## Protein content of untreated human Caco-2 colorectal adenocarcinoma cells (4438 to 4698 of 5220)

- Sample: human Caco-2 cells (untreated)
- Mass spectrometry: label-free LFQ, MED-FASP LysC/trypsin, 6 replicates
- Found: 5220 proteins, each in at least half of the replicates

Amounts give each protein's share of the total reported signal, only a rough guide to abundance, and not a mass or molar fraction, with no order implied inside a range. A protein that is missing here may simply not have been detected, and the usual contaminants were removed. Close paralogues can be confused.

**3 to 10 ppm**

| gene | description |
| --- | --- |
| ABCB8 | Mitochondrial potassium channel ATP-binding subunit |
| ABHD15 | Protein ABHD15 |
| ACBD4 | Acyl-CoA-binding domain-containing protein 4 |
| ACBD6 | Acyl-CoA-binding domain-containing protein 6 |
| ADAM17 | Disintegrin and metalloproteinase domain-containing protein 17 |
| ADGRE5 | Adhesion G protein-coupled receptor E5 |
| AFG2A | ATPase family gene 2 protein homolog A |
| AGAP1 | Arf-GAP with GTPase, ANK repeat and PH domain-containing protein 1 |
| ALG11 | GDP-Man:Man(3)GlcNAc(2)-PP-Dol alpha-1,2-mannosyltransferase |
| ALG9 | Alpha-1,2-mannosyltransferase ALG9 |
| ANAPC1 | Anaphase-promoting complex subunit 1 |
| ANAPC2 | Anaphase-promoting complex subunit 2 |
| ANKRD17 | Ankyrin repeat domain-containing protein 17 |
| AP5M1 | AP-5 complex subunit mu-1 |
| AP5S1 | AP-5 complex subunit sigma-1 |
| AP5Z1 | AP-5 complex subunit zeta-1 |
| APOD | Apolipoprotein D |
| ARB2A | Cotranscriptional regulator ARB2A |
| ARFRP1 | ADP-ribosylation factor-related protein 1 |
| ARID5B | AT-rich interactive domain-containing protein 5B |
| ARL5B | ADP-ribosylation factor-like protein 5B |
| ARLN | Sarcoplasmic/endoplasmic reticulum calcium ATPase regulator ARLN |
| ARMC10 | Armadillo repeat-containing protein 10 |
| ATF2 | Cyclic AMP-dependent transcription factor ATF-2 |
| BAG5 | BAG family molecular chaperone regulator 5 |
| BCAP29 | B-cell receptor-associated protein 29 |
| BCAS2 | Pre-mRNA-splicing factor SPF27 |
| BCR | Breakpoint cluster region protein |
| BECN1 | Beclin-1 |
| BMP2K | BMP-2-inducible protein kinase |
| BOLA1 | BolA-like protein 1 |
| C2orf69 | Mitochondrial protein C2orf69 |
| CASP7 | Caspase-7 |
| CASTOR2 | Cytosolic arginine sensor for mTORC1 subunit 2 |
| CBFB | Core-binding factor subunit beta |
| CC2D1B | Coiled-coil and C2 domain-containing protein 1B |
| CCDC127 | Coiled-coil domain-containing protein 127 |
| CCDC134 | Coiled-coil domain-containing protein 134 |
| CCDC86 | Coiled-coil domain-containing protein 86 |
| CDC23 | Cell division cycle protein 23 homolog |
| CDC27 | Cell division cycle protein 27 homolog |
| CDC34 | Ubiquitin-conjugating enzyme E2 R1 |
| CDX2 | Homeobox protein CDX-2 |
| CEBPZOS | Protein CEBPZOS |
| CENPC | Centromere protein C |
| CERT1 | Ceramide transfer protein |
| CETN2 | Centrin-2 |
| CFAP298 | Cilia- and flagella-associated protein 298 |
| CHD1 | Chromodomain-helicase-DNA-binding protein 1 |
| CHMP4C | Charged multivesicular body protein 4c |
| CLCN2 | Chloride channel protein 2 |
| CLYBL | Citramalyl-CoA lyase, mitochondrial |
| CMTR1 | Cap-specific mRNA (nucleoside-2'-O-)-methyltransferase 1 |
| COX19 | Cytochrome c oxidase assembly protein COX19 |
| CRIP1 | Cysteine-rich protein 1 |
| CRTC3 | CREB-regulated transcription coactivator 3 |
| CTBP2 | C-terminal-binding protein 2 |
| CTCF | Transcriptional repressor CTCF |
| CUX1 | Protein CASP |
| DCDC2 | Doublecortin domain-containing protein 2 |
| DDX49 | Probable ATP-dependent RNA helicase DDX49 |
| DHX33 | ATP-dependent RNA helicase DHX33 |
| DIAPH2 | Protein diaphanous homolog 2 |
| DUSP12 | Dual specificity protein phosphatase 12 |
| DUSP23 | Dual specificity protein phosphatase 23 |
| DVL3 | Segment polarity protein dishevelled homolog DVL-3 |
| EEF1AKMT2 | EEF1A lysine methyltransferase 2 |
| EIF2D | Eukaryotic translation initiation factor 2D |
| ELL | RNA polymerase II elongation factor ELL |
| ENGASE | Cytosolic endo-beta-N-acetylglucosaminidase |
| ENPP3 | Ectonucleotide pyrophosphatase/phosphodiesterase family member 3 |
| EPN2 | Epsin-2 |
| EXOSC2 | Exosome complex component RRP4 |
| FAAH | Fatty-acid amide hydrolase 1 |
| FAM117A | Protein FAM117A |
| FAM169A | Soluble lamin-associated protein of 75 kDa |
| FAM76B | Protein FAM76B |
| FAM98A | Protein FAM98A |
| FBXO7 | F-box only protein 7 |
| FNDC3B | Fibronectin type III domain-containing protein 3B |
| FPGT | Fucose-1-phosphate guanylyltransferase |
| FRG1 | Protein FRG1 |
| FUT8 | Alpha-(1,6)-fucosyltransferase |
| GATB | Glutamyl-tRNA(Gln) amidotransferase subunit B, mitochondrial |
| GBA2 | Non-lysosomal glucosylceramidase |
| GDAP2 | Ganglioside-induced differentiation-associated protein 2 |
| GM2A | Ganglioside GM2 activator |
| GNAQ | Guanine nucleotide-binding protein G(q) subunit alpha |
| GNL3L | Guanine nucleotide-binding protein-like 3-like protein |
| GOSR2 | Golgi SNAP receptor complex member 2 |
| GPAT3 | Glycerol-3-phosphate acyltransferase 3 |
| GRB7 | Growth factor receptor-bound protein 7 |
| GRWD1 | Glutamate-rich WD repeat-containing protein 1 |
| GSK3A | Glycogen synthase kinase-3 alpha |
| GSTA4 | Glutathione S-transferase A4 |
| HDGFL3 | Hepatoma-derived growth factor-related protein 3 |
| HHLA2 | HERV-H LTR-associating protein 2 |
| HMG20A | High mobility group protein 20A |
| HSD17B7 | 3-keto-steroid reductase/17-beta-hydroxysteroid dehydrogenase 7 |
| HSD3B1 | 3 beta-hydroxysteroid dehydrogenase/Delta 5-->4-isomerase type 1 |
| HYCC1 | Hyccin |
| IGBP1 | Immunoglobulin-binding protein 1 |
| ILKAP | Integrin-linked kinase-associated serine/threonine phosphatase 2C |
| INAVA | Innate immunity activator protein |
| INTS6 | Integrator complex subunit 6 |
| ISCA2 | Iron-sulfur cluster assembly 2 homolog, mitochondrial |
| ITPK1 | Inositol-tetrakisphosphate 1-kinase |
| KCTD5 | BTB/POZ domain-containing protein KCTD5 |
| KDM5B | Lysine-specific demethylase 5B |
| KDSR | 3-ketodihydrosphingosine reductase |
| KIF11 | Kinesin-like protein KIF11 |
| KRI1 | Protein KRI1 homolog |
| LCOR | Ligand-dependent corepressor |
| LEO1 | RNA polymerase-associated protein LEO1 |
| LIN28B | Protein lin-28 homolog B |
| LMBRD1 | Lysosomal cobalamin transport escort protein LMBD1 |
| LMCD1 | LIM and cysteine-rich domains protein 1 |
| LONP2 | Lon protease homolog 2, peroxisomal |
| LPCAT1 | Lysophosphatidylcholine acyltransferase 1 |
| MACC1 | Metastasis-associated in colon cancer protein 1 |
| MADD | MAP kinase-activating death domain protein |
| MAGED1 | Melanoma-associated antigen D1 |
| MAK16 | Protein MAK16 homolog |
| MAP2K7 | Dual specificity mitogen-activated protein kinase kinase 7 |
| MAPKAPK5 | MAP kinase-activated protein kinase 5 |
| MAST4 | Microtubule-associated serine/threonine-protein kinase 4 |
| MED9 | Mediator of RNA polymerase II transcription subunit 9 |
| MFN1 | Mitofusin-1 |
| MIEN1 | Migration and invasion enhancer 1 |
| MLH1 | DNA mismatch repair protein Mlh1 |
| MLST8 | Target of rapamycin complex subunit LST8 |
| MMAA | Methylmalonic aciduria type A protein, mitochondrial |
| MORF4L2 | Mortality factor 4-like protein 2 |
| MOSPD2 | Motile sperm domain-containing protein 2 |
| MPDU1 | Mannose-P-dolichol utilization defect 1 protein |
| MPHOSPH8 | M-phase phosphoprotein 8 |
| MRPS15 | Small ribosomal subunit protein uS15m |
| MRPS16 | Small ribosomal subunit protein bS16m |
| MRPS17 | Small ribosomal subunit protein uS17m |
| MRPS24 | Small ribosomal subunit protein uS3m |
| MRPS28 | Small ribosomal subunit protein bS1m |
| MRPS9 | Small ribosomal subunit protein uS9m |
| MTA1 | Metastasis-associated protein MTA1 |
| MTARC1 | Mitochondrial amidoxime-reducing component 1 |
| MTFR1L | Mitochondrial fission regulator 1-like |
| MTMR2 | Phosphatidylinositol-3,5-bisphosphate 3-phosphatase MTMR2 |
| MTUS1 | Microtubule-associated tumor suppressor 1 |
| MYADM | Myeloid-associated differentiation marker |
| MYCBP | c-Myc-binding protein |
| MYL6B | Myosin light chain 6B |
| MZT2B/MZT2A | Mitotic-spindle organizing protein 2B |
| NAB2 | NGFI-A-binding protein 2 |
| NADK | NAD kinase |
| NCBP2 | Nuclear cap-binding protein subunit 2 |
| NCOA2 | Nuclear receptor coactivator 2 |
| NFATC2IP | NFATC2-interacting protein |
| NFYC | Nuclear transcription factor Y subunit gamma |
| NGDN | Neuroguidin |
| NIPBL | Nipped-B-like protein |
| NOP53 | Ribosome biogenesis protein NOP53 |
| NRDC | Nardilysin |
| NUP42 | Nucleoporin NUP42 |
| OSBPL10 | Oxysterol-binding protein-related protein 10 |
| OSGEPL1 | tRNA N6-adenosine threonylcarbamoyltransferase, mitochondrial |
| OXCT1 | Succinyl-CoA:3-ketoacid coenzyme A transferase 1, mitochondrial |
| PADI2 | Protein-arginine deiminase type-2 |
| PARP12 | Protein mono-ADP-ribosyltransferase PARP12 |
| PDPK1/PDPK2P | 3-phosphoinositide-dependent protein kinase 1 |
| PEX1 | Peroxisomal ATPase PEX1 |
| PEX13 | Peroxisomal membrane protein PEX13 |
| PEX5 | Peroxisomal targeting signal 1 receptor |
| PGS1 | CDP-diacylglycerol--glycerol-3-phosphate 3-phosphatidyltransferase, mitochondrial |
| PHACTR2 | Phosphatase and actin regulator 2 |
| PIK3CA | Phosphatidylinositol 4,5-bisphosphate 3-kinase catalytic subunit alpha isoform |
| PIN1 | Peptidyl-prolyl cis-trans isomerase NIMA-interacting 1 |
| PISD | Phosphatidylserine decarboxylase proenzyme, mitochondrial |
| PLXNB1 | Plexin-B1 |
| POLR2D | DNA-directed RNA polymerase II subunit RPB4 |
| POLR2J/POLR2J3 | DNA-directed RNA polymerase II subunit RPB11-a |
| PPP1R37 | Protein phosphatase 1 regulatory subunit 37 |
| PPP2R5C | Serine/threonine-protein phosphatase 2A 56 kDa regulatory subunit gamma isoform |
| PPP3CC | Serine/threonine-protein phosphatase 2B catalytic subunit gamma isoform |
| PRODH | Proline dehydrogenase 1, mitochondrial |
| PTPRU | Receptor-type tyrosine-protein phosphatase U |
| PWWP2A | PWWP domain-containing protein 2A |
| QRSL1 | Glutamyl-tRNA(Gln) amidotransferase subunit A, mitochondrial |
| RASA1 | Ras GTPase-activating protein 1 |
| RBCK1 | RanBP-type and C3HC4-type zinc finger-containing protein 1 |
| RBM15B | Putative RNA-binding protein 15B |
| RBMS1 | RNA-binding motif, single-stranded-interacting protein 1 |
| RCE1 | CAAX prenyl protease 2 |
| RGL2 | Ral guanine nucleotide dissociation stimulator-like 2 |
| RHEB | GTP-binding protein Rheb |
| RSPRY1 | RING finger and SPRY domain-containing protein 1 |
| RTL8C/RTL8A/RTL8B | Retrotransposon Gag-like protein 8C |
| SARM1 | NAD(+) hydrolase SARM1 |
| SCML2 | Sex comb on midleg-like protein 2 |
| SEC14L2 | SEC14-like protein 2 |
| SEMA3C | Semaphorin-3C |
| SENP3 | Sentrin-specific protease 3 |
| SESN2 | Sestrin-2 |
| SETD1A | Histone-lysine N-methyltransferase SETD1A |
| SGPP1 | Sphingosine-1-phosphate phosphatase 1 |
| SH3D21 | SH3 domain-containing protein 21 |
| SH3RF2 | E3 ubiquitin-protein ligase SH3RF2 |
| SHC1 | SHC-transforming protein 1 |
| SHKBP1 | SH3KBP1-binding protein 1 |
| SIRT1 | NAD-dependent protein deacetylase sirtuin-1 |
| SLC12A2 | Solute carrier family 12 member 2 |
| SLC26A3 | Chloride anion exchanger |
| SLC27A1 | Long-chain fatty acid transport protein 1 |
| SLC30A6 | Zinc transporter 6 |
| SLC38A7 | Sodium-coupled neutral amino acid transporter 7 |
| SMAD5 | Mothers against decapentaplegic homolog 5 |
| SMARCA1 | SWI/SNF-related matrix-associated actin-dependent regulator of chromatin subfamily A member 1 |
| SMARCD1 | SWI/SNF-related matrix-associated actin-dependent regulator of chromatin subfamily D member 1 |
| SNIP1 | Smad nuclear-interacting protein 1 |
| SQLE | Squalene monooxygenase |
| SREBF2 | Sterol regulatory element-binding protein 2 |
| SRM | Spermidine synthase |
| SRSF8 | Serine/arginine-rich splicing factor 8 |
| STX18 | Syntaxin-18 |
| SUGP1 | SURP and G-patch domain-containing protein 1 |
| TAPBPL | Tapasin-related protein |
| TARBP2 | RISC-loading complex subunit TARBP2 |
| TARS3 | Threonine--tRNA ligase 2, cytoplasmic |
| TASOR | Protein TASOR |
| TBC1D22A | TBC1 domain family member 22A |
| TBC1D4 | TBC1 domain family member 4 |
| TBC1D8B | TBC1 domain family member 8B |
| TBP/TBPL2 | TATA-box-binding protein |
| TERF2 | Telomeric repeat-binding factor 2 |
| TJAP1 | Tight junction-associated protein 1 |
| TM4SF20 | Transmembrane 4 L6 family member 20 |
| TMED8 | Protein TMED8 |
| TMEM165 | Putative divalent cation/proton antiporter TMEM165 |
| TMEM68 | DGAT1/2-independent enzyme synthesizing storage lipids |
| TNRC6B | Trinucleotide repeat-containing gene 6B protein |
| TRAPPC11 | Trafficking protein particle complex subunit 11 |
| TRAPPC5 | Trafficking protein particle complex subunit 5 |
| TRIM2 | Tripartite motif-containing protein 2 |
| TRIM24 | Transcription intermediary factor 1-alpha |
| TSC1 | Hamartin |
| TSKU | Tsukushi |
| TTC39A | Tetratricopeptide repeat protein 39A |
| TTYH3 | Protein tweety homolog 3 |
| TYSND1 | Peroxisomal leader peptide-processing protease |
| UBR3 | E3 ubiquitin-protein ligase UBR3 |
| UQCC1 | Ubiquinol-cytochrome c reductase complex assembly factor 1 |
| UVRAG | UV radiation resistance-associated gene protein |
| VPS13A | Intermembrane lipid transfer protein VPS13A |
| VPS37B | Vacuolar protein sorting-associated protein 37B |
| VRK1 | Serine/threonine-protein kinase VRK1 |
| WDFY3 | WD repeat and FYVE domain-containing protein 3 |
| WDR3 | WD repeat-containing protein 3 |
| WDR46 | WD repeat-containing protein 46 |
| WDR81 | WD repeat-containing protein 81 |
| XPO6 | Exportin-6 |
| YDJC | Carbohydrate deacetylase |
| YTHDC2 | 3'-5' RNA helicase YTHDC2 |
| ZBTB8OS | Protein archease |